## Homo sapiens Q8TA92 Similar to AFG3 ATPase family gene 3-like 2 (Yeast)

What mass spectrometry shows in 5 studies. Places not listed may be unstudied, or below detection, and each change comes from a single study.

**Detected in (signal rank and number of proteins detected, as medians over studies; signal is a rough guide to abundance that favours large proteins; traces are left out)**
craniopharyngioma — #370 of 5300 (1 study)
T2 cells — #1100 of 4700 (1 study)
hTERT-BJ-5ta fibroblasts — #1500 of 2300 (1 study)
coronary artery smooth muscle cells — #2000 of 3600 (2 studies, 1800 to 2300)